Macaca mulatta SLC2A3 (Solute carrier family 2, facilitated glucose transporter member 3)

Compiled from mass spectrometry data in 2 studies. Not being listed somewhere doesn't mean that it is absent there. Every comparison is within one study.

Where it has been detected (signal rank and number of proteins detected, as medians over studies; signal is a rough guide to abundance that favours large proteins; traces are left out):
  entorhinal cortex	no. 350 of 1300 (1 study)
  supramarginal gyrus	no. 780 of 6200 (1 study)
  frontal pole	no. 800 of 6000 (1 study)
  hippocampus	no. 790 of 5800 (1 study)
  hypothalamus	no. 940 of 6100 (1 study)
  superior temporal gyrus	no. 970 of 6000 (1 study)
  primary visual cortex	no. 480 of 1200 (1 study)
  dorsolateral prefrontal cortex	no. 460 of 1100 (1 study)
  femoral artery	no. 860 of 3500 (1 study)
  spleen	no. 2100 of 6400 (1 study)
  femoral vein	no. 1500 of 3300 (1 study)
  lung	no. 3000 of 6200 (1 study)
  pituitary gland	no. 5000 of 7200 (1 study)